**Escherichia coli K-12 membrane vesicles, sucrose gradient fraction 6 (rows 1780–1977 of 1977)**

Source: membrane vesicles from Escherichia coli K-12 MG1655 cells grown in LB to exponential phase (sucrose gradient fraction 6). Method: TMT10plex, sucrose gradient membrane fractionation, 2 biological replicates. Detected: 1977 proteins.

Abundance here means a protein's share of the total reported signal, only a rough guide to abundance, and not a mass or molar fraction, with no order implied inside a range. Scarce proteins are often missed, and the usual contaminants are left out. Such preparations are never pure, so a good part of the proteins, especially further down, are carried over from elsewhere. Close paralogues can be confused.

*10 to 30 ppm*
symbol	protein
acrE	Multidrug export protein AcrE
ais	Lipopolysaccharide core heptose(II)-phosphate phosphatase
anmK	Anhydro-N-acetylmuramic acid kinase
apaG	Protein ApaG
aphA	Class B acid phosphatase
araE	Arabinose-proton symporter
argE	Acetylornithine deacetylase
argI	Ornithine carbamoyltransferase subunit I
arsB	Arsenical pump membrane protein
asd	Aspartate-semialdehyde dehydrogenase
astC	Succinylornithine transaminase
azoR	FMN-dependent NADH:quinone oxidoreductase
bglA	6-phospho-beta-glucosidase BglA
bglH	Cryptic outer membrane porin BglH
cho	Excinuclease cho
clpP	ATP-dependent Clp protease proteolytic subunit
cnoX	Chaperedoxin
cohE	Prophage repressor CohE
cpdB	2',3'-cyclic-nucleotide 2'-phosphodiesterase/3'-nucleotidase
cysU	Sulfate transport system permease protein CysT
cysW	Sulfate transport system permease protein CysW
dacD	D-alanyl-D-alanine carboxypeptidase DacD
dcm	DNA-cytosine methyltransferase
decR	DNA-binding transcriptional activator DecR
deoR	Deoxyribose operon repressor
dgcT	Probable diguanylate cyclase DgcT
dhaR	PTS-dependent dihydroxyacetone kinase operon regulatory protein
diaA	DnaA initiator-associating protein DiaA
dmlA	D-malate dehydrogenase [decarboxylating]
dosC	Diguanylate cyclase DosC
dsdC	HTH-type transcriptional regulator DsdC
edd	Phosphogluconate dehydratase
eptA	Phosphoethanolamine transferase EptA
exoX	Exodeoxyribonuclease 10
fimC	Chaperone protein FimC
fimD	Outer membrane usher protein FimD
fldA	Flavodoxin 1
folX	Dihydroneopterin triphosphate 2'-epimerase
ftnB	Bacterial non-heme ferritin-like protein
galR	HTH-type transcriptional regulator GalR
galS	HTH-type transcriptional regulator GalS
gatB	PTS system galactitol-specific EIIB component
ghrA	Glyoxylate/hydroxypyruvate reductase A
ghrB	Glyoxylate/hydroxypyruvate reductase B
glaH	Glutarate 2-hydroxylase
glcB	Malate synthase G
glcC	Glc operon transcriptional activator
glnE	Bifunctional glutamine synthetase adenylyltransferase/adenylyl-removing enzyme
gloC	Hydroxyacylglutathione hydrolase GloC
gmk	Guanylate kinase
gppA	Guanosine-5'-triphosphate,3'-diphosphate pyrophosphatase
gpsA	Glycerol-3-phosphate dehydrogenase [NAD(P)+]
greB	Transcription elongation factor GreB
gshB	Glutathione synthetase
gstB	Glutathione S-transferase GstB
gutQ	Arabinose 5-phosphate isomerase GutQ
hha	Hemolysin expression-modulating protein Hha
hipA	Serine/threonine-protein kinase toxin HipA
hisF	Imidazole glycerol phosphate synthase subunit HisF
hisH	Imidazole glycerol phosphate synthase subunit HisH
hybE	Hydrogenase-2 operon protein HybE
iclR	Transcriptional repressor IclR
idnO	5-keto-D-gluconate 5-reductase
ilvD	Dihydroxy-acid dehydratase
ilvN	Acetolactate synthase isozyme 1 small subunit
ilvY	HTH-type transcriptional regulator IlvY
insG	Transposase InsG for insertion sequence element IS4
intF	Prophage integrase IntF
ispU	Ditrans,polycis-undecaprenyl-diphosphate synthase ((2E,6E)-farnesyl-diphosphate specific)
katE	Catalase HPII
kdsD	Arabinose 5-phosphate isomerase KdsD
kefF	Glutathione-regulated potassium-efflux system ancillary protein KefF
lspA	Lipoprotein signal peptidase
mak	Fructokinase
malI	Maltose regulon regulatory protein MalI
mazG	Nucleoside triphosphate pyrophosphohydrolase
mdoD	Glucans biosynthesis protein D
mdtG	Multidrug resistance protein MdtG
mdtL	Multidrug resistance protein MdtL
melB	Melibiose permease
menC	o-succinylbenzoate synthase
metF	5,10-methylenetetrahydrofolate reductase
metR	HTH-type transcriptional regulator MetR
mmuP	Probable S-methylmethionine permease
mobA	Molybdenum cofactor guanylyltransferase
modE	DNA-binding transcriptional dual regulator ModE
mtfA	Mlc titration factor A
mutY	Adenine DNA glycosylase
narP	Nitrate/nitrite response regulator protein NarP
nfsB	Oxygen-insensitive NAD(P)H nitroreductase
nhaR	Transcriptional activator protein NhaR
nikD	Nickel import ATP-binding protein NikD
nimT	2-nitroimidazole transporter
nnr	Bifunctional NAD(P)H-hydrate repair enzyme Nnr
nrfD	Protein NrfD
nudB	Dihydroneopterin triphosphate diphosphatase
nudC	NAD-capped RNA hydrolase NudC
nudK	GDP-mannose pyrophosphatase
nudL	Uncharacterized Nudix hydrolase NudL
osmC	Peroxiredoxin OsmC
pdeL	Cyclic di-GMP phosphodiesterase PdeL
pepT	Peptidase T
pfkB	ATP-dependent 6-phosphofructokinase isozyme 2
pgaA	Poly-beta-1,6-N-acetyl-D-glucosamine export protein
pgaB	Poly-beta-1,6-N-acetyl-D-glucosamine N-deacetylase
pgrR	HTH-type transcriptional regulator PgrR
pitB	Low-affinity inorganic phosphate transporter PitB
ppiA	Peptidyl-prolyl cis-trans isomerase A
prkB	Probable phosphoribulokinase
purR	HTH-type transcriptional repressor PurR
puuP	Putrescine importer PuuP
pxpC	5-oxoprolinase subunit C
qseB	Transcriptional regulatory protein QseB
rclB	Uncharacterized protein RclB
rdsA	Ribosomal RNA dihydrouridine synthase
relE	mRNA interferase toxin RelE
rfaH	Transcription antitermination protein RfaH
ribC	Riboflavin synthase
ridA	2-iminobutanoate/2-iminopropanoate deaminase
rimL	Ribosomal-protein-serine acetyltransferase
rlmA	23S rRNA (guanine(745)-N(1))-methyltransferase
rnhA	Ribonuclease HI
rpiR	HTH-type transcriptional regulator RpiR
rpoH	RNA polymerase sigma factor RpoH
scpB	Methylmalonyl-CoA decarboxylase
selU	tRNA 2-selenouridine synthase
setB	Sugar efflux transporter B
smrB	Ribosome rescue factor SmrB
srlR	Glucitol operon repressor
sufD	Iron-sulfur cluster assembly protein SufD
talA	Transaldolase A
tdk	Thymidine kinase
tehA	Tellurite resistance protein TehA
thiM	Hydroxyethylthiazole kinase
thiP	Thiamine transport system permease protein ThiP
trg	Methyl-accepting chemotaxis protein III
trpA	Tryptophan synthase alpha chain
trpC	Tryptophan biosynthesis protein TrpCF
tsaE	tRNA threonylcarbamoyladenosine biosynthesis protein TsaE
tsuA	Thiosulfate transporter TsuA
ulaD	3-keto-L-gulonate-6-phosphate decarboxylase UlaD
ulaR	HTH-type transcriptional regulator UlaR
xerD	Tyrosine recombinase XerD
xthA	Exodeoxyribonuclease III
xylH	Xylose transport system permease protein XylH
xylR	Xylose operon regulatory protein
yaaA	DNA-binding and peroxide stress resistance protein YaaA
yafJ	Putative glutamine amidotransferase YafJ
yafP	Uncharacterized N-acetyltransferase YafP
yaiI	UPF0178 protein YaiI
ybaE	Uncharacterized protein YbaE
ybeL	Uncharacterized protein YbeL
ybiB	Uncharacterized protein YbiB
ybjN	Uncharacterized protein YbjN
ycaR	UPF0434 protein YcaR
ycbX	Uncharacterized protein YcbX
yceM	Putative oxidoreductase YceM
ycgB	Uncharacterized protein YcgB
yciT	Uncharacterized HTH-type transcriptional regulator YciT
ydhV	Uncharacterized oxidoreductase YdhV
yeaD	Putative glucose-6-phosphate 1-epimerase
yecR	Uncharacterized protein YecR
yegS	Lipid kinase YegS
yehS	Uncharacterized protein YehS
yfiL	Uncharacterized protein YfiL
ygfA	5-formyltetrahydrofolate cyclo-ligase
ygiW	Protein YgiW
yhbE	Uncharacterized inner membrane transporter YhbE
yhhS	Uncharacterized MFS-type transporter YhhS
yiiG	Uncharacterized protein YiiG
yjiR	Uncharacterized HTH-type transcriptional regulator YjiR
ynjI	Inner membrane protein YnjI
yoaA	ATP-dependent DNA helicase YoaA
ypeA	Acetyltransferase YpeA
ypfH	Esterase YpfH
yqeC	Uncharacterized protein YqeC

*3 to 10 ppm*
gene	protein
bioH	Pimeloyl-[acyl-carrier protein] methyl ester esterase
casC	CRISPR system Cascade subunit CasC
cheA	Chemotaxis protein CheA
chiP	Chitoporin
dgt	Deoxyguanosinetriphosphate triphosphohydrolase
fdhF	Formate dehydrogenase H
fhlA	Formate hydrogenlyase transcriptional activator FhlA
motB	Motility protein B
msrA	Peptide methionine sulfoxide reductase MsrA
ogt	Methylated-DNA--protein-cysteine methyltransferase
pepP	Xaa-Pro aminopeptidase
purF	Amidophosphoribosyltransferase
puuA	Gamma-glutamylputrescine synthetase PuuA
ybaB	Nucleoid-associated protein YbaB
yecM	Protein YecM
yeiQ	Uncharacterized oxidoreductase YeiQ
yfiC	tRNA1(Val) (adenine(37)-N6)-methyltransferase
yibT	Uncharacterized protein YibT
yjeJ	Uncharacterized protein YjeJ
yjjW	Putative glycyl-radical enzyme activating enzyme YjjW

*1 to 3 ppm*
gene	name
dusC	tRNA-dihydrouridine(16) synthase
recB	RecBCD enzyme subunit RecB